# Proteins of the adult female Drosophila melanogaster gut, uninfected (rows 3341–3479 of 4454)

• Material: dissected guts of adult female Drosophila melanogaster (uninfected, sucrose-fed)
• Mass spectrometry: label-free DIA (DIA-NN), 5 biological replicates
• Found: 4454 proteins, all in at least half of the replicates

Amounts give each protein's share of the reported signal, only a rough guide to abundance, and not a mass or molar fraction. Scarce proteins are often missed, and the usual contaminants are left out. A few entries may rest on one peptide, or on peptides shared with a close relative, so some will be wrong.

{"gene": "Dmel\\CG7275", "protein": "DDB1- and CUL4-associated factor 13", "abundance (ppm)": 16, "seen_in": "5/5"}
{"gene": "Dmel\\CG9257", "protein": "Malectin domain-containing protein", "abundance (ppm)": 16, "seen_in": "5/5"}
{"gene": "Adk3", "protein": "Adenosine kinase", "abundance (ppm)": 16, "seen_in": "5/5"}
{"gene": "CG15359", "protein": "GH27779p", "abundance (ppm)": 16, "seen_in": "5/5"}
{"gene": "Dmel\\CG15818", "protein": "LP02603p", "abundance (ppm)": 16, "seen_in": "5/5"}
{"gene": "Ns2", "protein": "Nucleolar GTP-binding protein 2", "abundance (ppm)": 16, "seen_in": "5/5"}
{"gene": "TfIIFbeta", "protein": "General transcription factor IIF subunit 2", "abundance (ppm)": 16, "seen_in": "5/5"}
{"gene": "mRpS18C", "protein": "GEO10172p1", "abundance (ppm)": 16, "seen_in": "4/5"}
{"gene": "Psi", "protein": "P-element somatic inhibitor, isoform C", "abundance (ppm)": 16, "seen_in": "5/5"}
{"gene": "BcDNA:SD10385", "protein": "Solute carrier family 66 member 2", "abundance (ppm)": 16, "seen_in": "5/5"}
{"gene": "Coq5", "protein": "2-methoxy-6-polyprenyl-1,4-benzoquinol methylase, mitochondrial", "abundance (ppm)": 16, "seen_in": "4/5"}
{"gene": "ldbr", "protein": "Lariat debranching enzyme", "abundance (ppm)": 16, "seen_in": "5/5"}
{"gene": "EG:BACH48C10.5", "protein": "Uncharacterized protein, isoform F", "abundance (ppm)": 16, "seen_in": "5/5"}
{"gene": "CG30049-PA", "protein": "Peptidase_M28 domain-containing protein", "abundance (ppm)": 16, "seen_in": "5/5"}
{"gene": "BNIP3", "protein": "BNIP3, isoform A", "abundance (ppm)": 16, "seen_in": "5/5"}
{"gene": "Acyp2", "protein": "Acylphosphatase-2", "abundance (ppm)": 16, "seen_in": "5/5"}
{"gene": "CG8810", "protein": "GEO02273p1", "abundance (ppm)": 16, "seen_in": "4/5"}
{"gene": "Dmel\\CG31689", "protein": "Uncharacterized protein, isoform H", "abundance (ppm)": 16, "seen_in": "5/5"}
{"gene": "Bap111", "protein": "Brahma associated protein 111kD", "abundance (ppm)": 16, "seen_in": "5/5"}
{"gene": "Dmel\\CG9018", "protein": "Uncharacterized protein, isoform A", "abundance (ppm)": 16, "seen_in": "5/5"}
{"gene": "Ugt35E1", "protein": "UDP-glucuronosyltransferase", "abundance (ppm)": 16, "seen_in": "5/5"}
{"gene": "red", "protein": "LD22649p", "abundance (ppm)": 16, "seen_in": "5/5"}
{"gene": "Dmel\\CG7565", "protein": "FI19480p1", "abundance (ppm)": 16, "seen_in": "5/5"}
{"gene": "mRpL43", "protein": "Mitochondrial ribosomal protein L43", "abundance (ppm)": 16, "seen_in": "5/5"}
{"gene": "BEST:GH10831", "protein": "RH54371p", "abundance (ppm)": 16, "seen_in": "5/5"}
{"gene": "Tsp42Er", "protein": "IP01817p", "abundance (ppm)": 16, "seen_in": "5/5"}
{"gene": "mfas", "protein": "FI19380p1", "abundance (ppm)": 16, "seen_in": "5/5"}
{"gene": "Dmel\\CG14641", "protein": "Pre-mRNA-splicing factor RBM22", "abundance (ppm)": 16, "seen_in": "5/5"}
{"gene": "PAN3", "protein": "PAN2-PAN3 deadenylation complex subunit PAN3", "abundance (ppm)": 16, "seen_in": "5/5"}
{"gene": "scramb2", "protein": "Phospholipid scramblase", "abundance (ppm)": 16, "seen_in": "5/5"}
{"gene": "CG5707-RA", "protein": "MIP21537p", "abundance (ppm)": 16, "seen_in": "5/5"}
{"gene": "Rrp6", "protein": "Exosome complex component 10 homolog", "abundance (ppm)": 16, "seen_in": "5/5"}
{"gene": "dsd", "protein": "Distracted, isoform B", "abundance (ppm)": 16, "seen_in": "5/5"}
{"gene": "Pgant7", "protein": "N-acetylgalactosaminyltransferase 7", "abundance (ppm)": 16, "seen_in": "5/5"}
{"gene": "anon-15Db", "protein": "Kinesin-like protein unc-104", "abundance (ppm)": 16, "seen_in": "5/5"}
{"gene": "Hsc70-1", "protein": "Heat shock 70 kDa protein cognate 1", "abundance (ppm)": 16, "seen_in": "5/5"}
{"gene": "Pop1", "protein": "FI18256p1", "abundance (ppm)": 16, "seen_in": "5/5"}
{"gene": "CG3224", "protein": "Zinc finger protein 593 homolog", "abundance (ppm)": 16, "seen_in": "5/5"}
{"gene": "Dmel\\CG16953", "protein": "GH12359p", "abundance (ppm)": 16, "seen_in": "5/5"}
{"gene": "Dmel\\CG12567", "protein": "LD01937p", "abundance (ppm)": 16, "seen_in": "5/5"}
{"gene": "CG12056", "protein": "Neuferricin homolog", "abundance (ppm)": 16, "seen_in": "5/5"}
{"gene": "Dmel\\CG8738", "protein": "Peptidase S1 domain-containing protein", "abundance (ppm)": 16, "seen_in": "4/5"}
{"gene": "Jupiter", "protein": "Microtubule-associated protein Jupiter", "abundance (ppm)": 16, "seen_in": "5/5"}
{"gene": "rtet", "protein": "BcDNA.LD28419", "abundance (ppm)": 16, "seen_in": "5/5"}
{"gene": "Dmel\\CG7582", "protein": "lysoplasmalogenase", "abundance (ppm)": 16, "seen_in": "5/5"}
{"gene": "Cont", "protein": "Contactin", "abundance (ppm)": 16, "seen_in": "5/5"}
{"gene": "Oatp58Da", "protein": "Solute carrier organic anion transporter family member", "abundance (ppm)": 16, "seen_in": "5/5"}
{"gene": "Dmel\\CG3511", "protein": "peptidylprolyl isomerase", "abundance (ppm)": 16, "seen_in": "5/5"}
{"gene": "Ugt37C1", "protein": "EG:EG0003.4 protein", "abundance (ppm)": 16, "seen_in": "4/5"}
{"gene": "fat-spondin", "protein": "Spondin-1", "abundance (ppm)": 16, "seen_in": "5/5"}
{"gene": "Dmel\\CG32536", "protein": "LD05272p", "abundance (ppm)": 16, "seen_in": "5/5"}
{"gene": "Nph", "protein": "GEO09167p1", "abundance (ppm)": 16, "seen_in": "4/5"}
{"gene": "Ugt36A1", "protein": "IP04436p", "abundance (ppm)": 16, "seen_in": "5/5"}
{"gene": "CG11007", "protein": "Thioredoxin-related transmembrane protein 2 homolog", "abundance (ppm)": 16, "seen_in": "5/5"}
{"gene": "kis", "protein": "Kismet, isoform C", "abundance (ppm)": 16, "seen_in": "5/5"}
{"gene": "IleRS-m", "protein": "Isoleucine--tRNA ligase", "abundance (ppm)": 16, "seen_in": "5/5"}
{"gene": "CG1789", "protein": "Probable U3 small nucleolar RNA-associated protein 11", "abundance (ppm)": 15, "seen_in": "5/5"}
{"gene": "Traf-like", "protein": "RE66324p", "abundance (ppm)": 15, "seen_in": "5/5"}
{"gene": "Acbp6", "protein": "Acyl-CoA binding protein 6, isoform A", "abundance (ppm)": 15, "seen_in": "5/5"}
{"gene": "Dmel\\CG10463", "protein": "tRNA-dihydrouridine(47) synthase", "abundance (ppm)": 15, "seen_in": "5/5"}
{"gene": "Nup98-96", "protein": "Nuclear pore complex protein Nup98-Nup96", "abundance (ppm)": 15, "seen_in": "5/5"}
{"gene": "Dmel\\CG4390", "protein": "S-formylglutathione hydrolase", "abundance (ppm)": 15, "seen_in": "3/5"}
{"gene": "CaMKI", "protein": "Calcium/calmodulin dependent protein kinase I", "abundance (ppm)": 15, "seen_in": "5/5"}
{"gene": "usp", "protein": "Protein ultraspiracle", "abundance (ppm)": 15, "seen_in": "5/5"}
{"gene": "garz", "protein": "Gartenzwerg, isoform B", "abundance (ppm)": 15, "seen_in": "5/5"}
{"gene": "Ada2b", "protein": "Transcriptional adapter 2b", "abundance (ppm)": 15, "seen_in": "5/5"}
{"gene": "CanA-14F", "protein": "Serine/threonine-protein phosphatase 2B catalytic subunit 3", "abundance (ppm)": 15, "seen_in": "5/5"}
{"gene": "CG8745", "protein": "Alanine--glyoxylate aminotransferase 2-like", "abundance (ppm)": 15, "seen_in": "5/5"}
{"gene": "flfl", "protein": "Serine/threonine-protein phosphatase 4 regulatory subunit 3", "abundance (ppm)": 15, "seen_in": "5/5"}
{"gene": "vas/bel", "protein": "ATP-dependent RNA helicase vasa", "abundance (ppm)": 15, "seen_in": "5/5"}
{"gene": "Dmel\\CG5149", "protein": "MTOR-associated protein MEAK7", "abundance (ppm)": 15, "seen_in": "5/5"}
{"gene": "Dmel\\CG15908", "protein": "Synaptic plasticity regulator PANTS", "abundance (ppm)": 15, "seen_in": "5/5"}
{"gene": "Epg5", "protein": "Ectopic P granules protein 5 homolog", "abundance (ppm)": 15, "seen_in": "5/5"}
{"gene": "su(Hw)", "protein": "Zinc finger protein su(Hw)", "abundance (ppm)": 15, "seen_in": "5/5"}
{"gene": "Rbsn-5", "protein": "LD29542p", "abundance (ppm)": 15, "seen_in": "5/5"}
{"gene": "pes", "protein": "Protein peste", "abundance (ppm)": 15, "seen_in": "5/5"}
{"gene": "Coq9", "protein": "Ubiquinone biosynthesis protein COQ9, mitochondrial", "abundance (ppm)": 15, "seen_in": "5/5"}
{"gene": "Cdk5", "protein": "Cyclin-dependent kinase 5 homolog", "abundance (ppm)": 15, "seen_in": "5/5"}
{"gene": "BcDNA:RE40923", "protein": "RE40923p", "abundance (ppm)": 15, "seen_in": "4/5"}
{"gene": "Dmel\\CG6125", "protein": "Uncharacterized protein, isoform A", "abundance (ppm)": 15, "seen_in": "4/5"}
{"gene": "Cnep1r2", "protein": "Nuclear envelope phosphatase-regulatory subunit 1 homolog", "abundance (ppm)": 15, "seen_in": "5/5"}
{"gene": "CG3527", "protein": "Ribosomal RNA small subunit methyltransferase NEP1", "abundance (ppm)": 15, "seen_in": "5/5"}
{"gene": "Smg5", "protein": "LD36341p", "abundance (ppm)": 15, "seen_in": "5/5"}
{"gene": "Dmel\\CG4887", "protein": "FI21118p1", "abundance (ppm)": 15, "seen_in": "5/5"}
{"gene": "Rim2", "protein": "Mitochondrial carrier protein Rim2", "abundance (ppm)": 15, "seen_in": "5/5"}
{"gene": "Nup75", "protein": "Nuclear pore complex protein Nup75", "abundance (ppm)": 15, "seen_in": "5/5"}
{"gene": "tyf", "protein": "Twenty-four, isoform B", "abundance (ppm)": 15, "seen_in": "5/5"}
{"gene": "Arl5", "protein": "ADP-ribosylation factor-like 5", "abundance (ppm)": 15, "seen_in": "5/5"}
{"gene": "IntS3", "protein": "Integrator complex subunit 3", "abundance (ppm)": 15, "seen_in": "5/5"}
{"gene": "Rab21", "protein": "Ras-related protein Rab-21", "abundance (ppm)": 15, "seen_in": "5/5"}
{"gene": "Glyat", "protein": "Glycine N-acyltransferase", "abundance (ppm)": 15, "seen_in": "5/5"}
{"gene": "Noc3", "protein": "Nucleolar complex protein 3", "abundance (ppm)": 15, "seen_in": "5/5"}
{"gene": "Rrp1", "protein": "Recombination repair protein 1", "abundance (ppm)": 15, "seen_in": "4/5"}
{"gene": "Gpkow", "protein": "FI23980p1", "abundance (ppm)": 15, "seen_in": "3/5"}
{"gene": "Dmel\\CG3008", "protein": "Serine/threonine-protein kinase RIO3", "abundance (ppm)": 15, "seen_in": "4/5"}
{"gene": "PNPase", "protein": "Polyribonucleotide nucleotidyltransferase", "abundance (ppm)": 15, "seen_in": "5/5"}
{"gene": "Art8", "protein": "Arginine methyltransferase 8", "abundance (ppm)": 15, "seen_in": "5/5"}
{"gene": "Ddx1", "protein": "ATP-dependent RNA helicase Ddx1", "abundance (ppm)": 15, "seen_in": "5/5"}
{"gene": "Spn77Ba", "protein": "Serine protease inhibitor 77Ba", "abundance (ppm)": 15, "seen_in": "4/5"}
{"gene": "ste24c", "protein": "CAAX prenyl protease", "abundance (ppm)": 15, "seen_in": "5/5"}
{"gene": "IntS11", "protein": "Integrator complex subunit 11", "abundance (ppm)": 15, "seen_in": "5/5"}
{"gene": "Cln7", "protein": "Cln7, isoform A", "abundance (ppm)": 15, "seen_in": "5/5"}
{"gene": "Tmem70", "protein": "Transmembrane protein 70 homolog, mitochondrial", "abundance (ppm)": 15, "seen_in": "4/5"}
{"gene": "cup", "protein": "Protein cup", "abundance (ppm)": 15, "seen_in": "4/5"}
{"gene": "Top3beta", "protein": "DNA topoisomerase 3-beta", "abundance (ppm)": 15, "seen_in": "5/5"}
{"gene": "lectin-37Da", "protein": "C-type lectin 37Da", "abundance (ppm)": 15, "seen_in": "5/5"}
{"gene": "Dmel\\CG15879", "protein": "AB hydrolase-1 domain-containing protein", "abundance (ppm)": 15, "seen_in": "5/5"}
{"gene": "Upf3", "protein": "FI21285p1", "abundance (ppm)": 15, "seen_in": "5/5"}
{"gene": "Dmel\\CG14495", "protein": "IP19117p", "abundance (ppm)": 15, "seen_in": "5/5"}
{"gene": "Mtmr6", "protein": "Phosphatidylinositol-3-phosphate phosphatase", "abundance (ppm)": 15, "seen_in": "5/5"}
{"gene": "Timp", "protein": "Tissue inhibitor of metalloproteinase", "abundance (ppm)": 15, "seen_in": "5/5"}
{"gene": "CG11935", "protein": "palmitoyl-protein hydrolase", "abundance (ppm)": 15, "seen_in": "5/5"}
{"gene": "Spt6", "protein": "Transcription elongation factor SPT6", "abundance (ppm)": 15, "seen_in": "5/5"}
{"gene": "rswl", "protein": "Mitochondrial ribonuclease P protein 1 homolog", "abundance (ppm)": 15, "seen_in": "5/5"}
{"gene": "Dmel\\CG1246", "protein": "RE02644p", "abundance (ppm)": 15, "seen_in": "5/5"}
{"gene": "TMPK", "protein": "Thymidylate kinase", "abundance (ppm)": 15, "seen_in": "5/5"}
{"gene": "Mpv17", "protein": "Mitochondrial inner membrane protein Mpv17", "abundance (ppm)": 15, "seen_in": "5/5"}
{"gene": "EG:171D11.2", "protein": "LD18126p", "abundance (ppm)": 15, "seen_in": "5/5"}
{"gene": "CG6529", "protein": "FI03320p", "abundance (ppm)": 15, "seen_in": "5/5"}
{"gene": "ValRS-m", "protein": "Valine--tRNA ligase", "abundance (ppm)": 15, "seen_in": "5/5"}
{"gene": "NdufAF4", "protein": "NADH dehydrogenase [ubiquinone] 1 alpha subcomplex assembly factor 4", "abundance (ppm)": 15, "seen_in": "5/5"}
{"gene": "Dmel\\CG1983", "protein": "Pyridoxal phosphate homeostasis protein", "abundance (ppm)": 15, "seen_in": "5/5"}
{"gene": "Dmel\\CG5611", "protein": "IP11341p", "abundance (ppm)": 15, "seen_in": "5/5"}
{"gene": "Nup188", "protein": "Nucleoporin Nup188", "abundance (ppm)": 15, "seen_in": "5/5"}
{"gene": "Ipo9", "protein": "Importin-9", "abundance (ppm)": 15, "seen_in": "5/5"}
{"gene": "vlc", "protein": "LD44824p", "abundance (ppm)": 15, "seen_in": "5/5"}
{"gene": "Piezo", "protein": "Piezo-type mechanosensitive ion channel component", "abundance (ppm)": 15, "seen_in": "5/5"}
{"gene": "SCAR", "protein": "Wiskott-Aldrich syndrome protein family member", "abundance (ppm)": 15, "seen_in": "5/5"}
{"gene": "tex", "protein": "FI07663p", "abundance (ppm)": 15, "seen_in": "5/5"}
{"gene": "Dmel\\CG7289", "protein": "LD12115p", "abundance (ppm)": 14, "seen_in": "5/5"}
{"gene": "Ufd4", "protein": "E3 ubiquitin-protein ligase Ufd4", "abundance (ppm)": 14, "seen_in": "5/5"}
{"gene": "cg12129", "protein": "LD21545p", "abundance (ppm)": 14, "seen_in": "5/5"}
{"gene": "Dmel\\CG42353", "protein": "GH03748p1", "abundance (ppm)": 14, "seen_in": "5/5"}
{"gene": "BG:BACR44L22.2", "protein": "Metalloendopeptidase", "abundance (ppm)": 14, "seen_in": "5/5"}
{"gene": "Dcp-1", "protein": "Caspase-1", "abundance (ppm)": 14, "seen_in": "5/5"}
{"gene": "Hyccin", "protein": "GH21176p", "abundance (ppm)": 14, "seen_in": "3/5"}
{"gene": "car", "protein": "Vacuolar protein sorting-associated protein 33A", "abundance (ppm)": 14, "seen_in": "5/5"}
{"gene": "Dmel\\CG12134", "protein": "WD repeat-containing protein 89", "abundance (ppm)": 14, "seen_in": "5/5"}
{"gene": "Muc68D", "protein": "GH09355p", "abundance (ppm)": 14, "seen_in": "5/5"}